**Arpc5l – Actin-related protein 2/3 complex subunit 5-like protein, Rattus norvegicus**

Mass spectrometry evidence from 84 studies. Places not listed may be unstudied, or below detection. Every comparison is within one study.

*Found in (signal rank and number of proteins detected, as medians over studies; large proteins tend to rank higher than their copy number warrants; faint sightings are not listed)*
- cerebellum molecular layer  no. 230 of 5100 (1 study)
- cerebellar white matter  no. 270 of 4900 (1 study)
- cerebral cortex  no. 270 of 3900 (1 study)
- glomerulus  no. 460 of 6200 (1 study)
- kidney tubules  no. 720 of 5900 (1 study)
- spinal cord  no. 780 of 5500 (4 studies, 610 to 1800)
- medial amygdala  no. 730 of 4500 (1 study)
- trigeminal ganglion  no. 800 of 4800 (1 study)
- brain  no. 660 of 3000 (8 studies, middle half 440 to 700)
- spleen  no. 640 of 2600 (1 study)
- neocortex  no. 710 of 3300 (1 study)
- PC12 cells  no. 760 of 3600 (3 studies, 740 to 1300)
- INS-1 832/13 cells  no. 740 of 3200 (1 study)
- Sertoli cells  no. 900 of 4400 (1 study)
- bone marrow mesenchymal stromal cells  no. 1200 of 7300 (1 study)
- frontal cortex  no. 1100 of 5800 (2 studies, 1000 to 1200)
- hippocampus  no. 990 of 4400 (9 studies, middle half 720 to 1200)
- heart  no. 1000 of 4200 (9 studies, middle half 860 to 1100)
- lung  no. 1100 of 5100 (3 studies, 670 to 1300)
- cultured neuronal cells  no. 1300 of 6300 (1 study)
- INS-1E cells  no. 1300 of 6300 (2 studies, 1200 to 1400)
- visual cortex  no. 730 of 1900 (1 study)
- primitive heart tube  no. 1400 of 7100 (1 study)
- heart primordium  no. 1500 of 7200 (1 study)
- oligodendrocyte precursor cells  no. 1000 of 3400 (1 study)
- atrial cardiomyocytes  no. 1200 of 4400 (1 study)
- kidney  no. 1200 of 4000 (6 studies, 650 to 1500)
- nucleus accumbens  no. 1500 of 5900 (2 studies, 900 to 2100)
- lateral septum  no. 1300 of 3800 (1 study)
- left ventricle  no. 1600 of 5400 (1 study)
- heart left ventricle  no. 1200 of 3400 (3 studies, 800 to 2400)
- spinal dorsal horn  no. 870 of 1700 (1 study)
- right ventricle  no. 1600 of 5300 (1 study)
- thymus  no. 1400 of 3800 (1 study)
- liver  no. 1300 of 3400 (11 studies, middle half 1100 to 1400)
- prostate  no. 1400 of 3900 (1 study)
- INS-1 cells  no. 1600 of 4600 (1 study)
- cortical neurons  no. 1700 of 4700 (1 study)
- skeletal muscle  no. 1500 of 3400 (1 study)
- NR8383 cells  no. 2000 of 6000 (1 study)
- left atrium  no. 2000 of 5600 (1 study)
- right atrium  no. 2000 of 5700 (1 study)
- heart ventricle  no. 1300 of 2100 (1 study)
- testis  no. 1500 of 2900 (3 studies, 1300 to 2100)
- cardiomyocytes  no. 1900 of 4000 (3 studies, 1100 to 2000)
- astrocytes  no. 1900 of 3700 (1 study)
- cardiac fibroblasts  no. 1900 of 2800 (1 study)
- RCS cells  no. 2300 of 3400 (1 study)
- submandibular gland  no. 2900 of 4700 (1 study)
- neurointermediate lobe of pituitary  no. 3800 of 7400 (2 studies, 2900 to 4600)

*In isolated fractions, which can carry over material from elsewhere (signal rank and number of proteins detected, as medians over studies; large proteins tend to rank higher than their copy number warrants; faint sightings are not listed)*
- brain, synaptic vesicles  no. 250 of 2300 (2 studies, 250 to 260)
- INS-1E cells, cytoplasm  no. 550 of 6800 (1 study)
- INS-1E cells, nucleus  no. 1000 of 9300 (1 study)
- striatum, membranes  no. 640 of 2400 (1 study)
- frontal cortex, synaptosomes  no. 1100 of 6700 (1 study)

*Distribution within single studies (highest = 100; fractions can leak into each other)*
- brain 100, spleen 37, kidney 25, lung 15, down to testis 10
- kidney 100, lung 66, skeletal muscle 52, testis 38
- fractions of INS-1E cells: cytoplasm 100, nucleus 48, whole 23, membranes 4

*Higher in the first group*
- thapsigargin 200 nM (16 h) vs untreated, in rat INS-1E insulinoma cells: 2.8× (n=2)
- thapsigargin 200 nM (24 h) vs untreated, in rat INS-1E insulinoma cells: 2.7× (n=2)
- 3 days of differentiation vs undifferentiated myoblasts, in membrane-enriched fraction of rat L6 myoblast cell line differentiated into myotubes: 1.7× (n=3)
- 7-day myotubes vs undifferentiated myoblasts, in membrane-enriched fraction of rat L6 myoblast cell line differentiated into myotubes: 2.5× (n=3)

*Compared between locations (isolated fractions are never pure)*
- synaptic vesicle fraction vs synaptosome fraction, in Rattus norvegicus brain: 2.1× higher (n=3)
- brain vs liver, in Rattus norvegicus: 3.4× higher (n=3)
- cytoplasm vs total lysate, in Rattus norvegicus INS-1E cells: 3.2× higher (n=3)
- membrane fraction vs total lysate, in Rattus norvegicus INS-1E cells: 8× lower (n=3)
- nucleus vs total lysate, in Rattus norvegicus INS-1E cells: 2× higher (n=3)
- kidney vs liver, in Rattus norvegicus: 1.5× higher (n=3)
- left atrium vs left ventricle, in heart tissue of rats: 1.6× lower (n=3)
- liver vs brain, in Rattus norvegicus: 7.6× lower (n=8, technical repeats)
- lung vs kidney, in Rattus norvegicus: 1.5× lower (n=4)
- right atrium vs right ventricle, in heart tissue of rats: 1.7× lower (n=3)
- leg muscle vs kidney, in Rattus norvegicus: 1.8× lower (n=4)
- testis vs kidney, in Rattus norvegicus: 2.5× lower (n=4)